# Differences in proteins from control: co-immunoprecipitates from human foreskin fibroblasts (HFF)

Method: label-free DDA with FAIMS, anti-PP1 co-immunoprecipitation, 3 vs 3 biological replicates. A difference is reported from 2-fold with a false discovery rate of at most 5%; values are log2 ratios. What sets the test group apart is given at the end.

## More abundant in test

| symbol | protein name | log2 fold change | same direction in |
| --- | --- | --- | --- |
| PPP1R10 | Serine/threonine-protein phosphatase 1 regulatory subunit 10 | +5.4 | 3/3 |
| PPP1R7 | Protein phosphatase 1 regulatory subunit 7 | +4.2 | 3/3 |
| TPRN | Taperin | +3.4 | 3/3 |
| PPP1R11 | E3 ubiquitin-protein ligase PPP1R11 | +3.3 | 3/3 |
| MX2 | Interferon-induced GTP-binding protein Mx2 | +2.9 | 3/3 |
| YLPM1 | YLP motif-containing protein 1 | +2.8 | 3/3 |
| PPP1R8 | Nuclear inhibitor of protein phosphatase 1 | +1.7 | 3/3 |
| TRAPPC6B | Trafficking protein particle complex subunit 6B | +1.7 | 3/3 |
| TRAPPC14 | Trafficking protein particle complex subunit 14 | +1.4 | 3/3 |
| TRAPPC5 | Trafficking protein particle complex subunit 5 | +1.4 | 3/3 |
| TRAPPC9 | Trafficking protein particle complex subunit 9 | +1.3 | 3/3 |
| TRAPPC2L | Trafficking protein particle complex subunit 2-like protein | +1.1 | 3/3 |
| TRAPPC3 | Trafficking protein particle complex subunit 3 | +1.1 | 3/3 |

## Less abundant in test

| gene | name | log2 fold change | same direction in |
| --- | --- | --- | --- |
| TRIOBP | TRIO and F-actin-binding protein | -3.5 | 3/3 |
| PPP1R12C | Protein phosphatase 1 regulatory subunit 12C | -2.6 | 3/3 |
| PPP1R9B | Neurabin-2 | -2.5 | 3/3 |
| DNAAF10 | Dynein axonemal assembly factor 10 | -1.7 | 3/3 |
| SH3PXD2B | SH3 and PX domain-containing protein 2B | -1.6 | 3/3 |
| PPP1CC | Serine/threonine-protein phosphatase PP1-gamma catalytic subunit | -1.4 | 2/2 |

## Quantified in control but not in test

| gene | protein | replicates detected |
| --- | --- | --- |
| DTX3L | E3 ubiquitin-protein ligase DTX3L | 3/3 |

What differed: HCMV infection vs mock, 96 h, anti-PP1 pull-down. Human cytomegalovirus (HCMV) is a betaherpesvirus that packages the host phosphatase PP1 into the tegument layer of its virions. Human foreskin fibroblasts were infected with the laboratory strain AD169 or mock-infected. PP1 was immunoprecipitated 96 hours later, during the late phase of viral replication, to see which partners it gains or loses.

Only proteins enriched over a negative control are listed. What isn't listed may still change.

Several PP1 regulatory subunits rise after infection, most strongly PNUTS (PPP1R10) and SDS22 (PPP1R7). The cytoskeletal targeting subunits neurabin-2 and PPP1R12C and the actin-binding TRIOBP fall. Infection remodels the host proteome and induces interferon-responsive proteins such as MX2, so some differences may reflect changed protein levels in the lysate rather than altered binding to PP1.